Title: Drosophila melanogaster Eb1 (Eb1, isoform A) [Q7JZD3]

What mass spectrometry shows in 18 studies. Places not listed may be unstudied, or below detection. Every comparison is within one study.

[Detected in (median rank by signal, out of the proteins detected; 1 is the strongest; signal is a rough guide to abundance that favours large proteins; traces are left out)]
- S2R+ cells; no. 47 of 4200 (1 study)
- S2 cells (Drosophila melanogaster with Cricket paralysis virus); no. 200 of 1400 (1 study)
- prepupa; no. 470 of 6900 (1 study)
- S2 cells; no. 210 of 1400 (1 study)
- testis; no. 450 of 5700 (1 study)
- head; no. 920 of 5300 (3 studies, 730 to 1500)
- larva; no. 920 of 5100 (2 studies, 760 to 1100)
- flight muscle; no. 690 of 2200 (1 study)
- midgut; no. 760 of 2400 (1 study)
- whole body; no. 1100 of 3100 (3 studies, 610 to 1200)
- female reproductive tract; no. 1000 of 1700 (1 study)

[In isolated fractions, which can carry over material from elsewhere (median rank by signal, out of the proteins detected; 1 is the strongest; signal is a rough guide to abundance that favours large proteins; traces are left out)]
- S2 cells, lipid droplets; no. 120 of 4100 (1 study)
- L2-4 cells, soluble nuclear extract; no. 190 of 3800 (1 study)
- L2-4 cells, membranes; no. 290 of 3900 (1 study)
- L2-4 cells, chromatin; no. 330 of 3400 (1 study)
- L2-4 cells, final pellet; no. 370 of 3300 (1 study)
- L2-4 cells, cytoplasm; no. 580 of 3300 (1 study)

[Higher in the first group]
- P. entomophila infection (16 h) vs uninfected, in dissected guts of adult female Drosophila melanogaster: 1.5-fold (n=5)
- salm knockdown vs wild type, in indirect flight muscles of adult Drosophila melanogaster: 2.9-fold (n=2)

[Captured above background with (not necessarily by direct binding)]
- cytosolic V5-TurboID vs lacZ without TurboID, in NeutrAvidin pull-downs of biotinylated proteins from fat body of Drosophila melanogaster larvae 6 h after wing imaginal disc ablation: 13-fold (n=3)
- cytosolic V5-TurboID vs lacZ without TurboID, in NeutrAvidin pull-downs of biotinylated proteins from fat body of Drosophila melanogaster larvae 0 h after wing imaginal disc ablation: 13-fold (n=3)
- cytosolic V5-TurboID vs lacZ without TurboID, in NeutrAvidin pull-downs of biotinylated proteins from fat body of non-ablated Drosophila melanogaster larvae, sampled at the 0 h time point: 12-fold (n=3)

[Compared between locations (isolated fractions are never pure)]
- jump muscle vs flight muscle, in Drosophila melanogaster: 2.3-fold higher (n=2)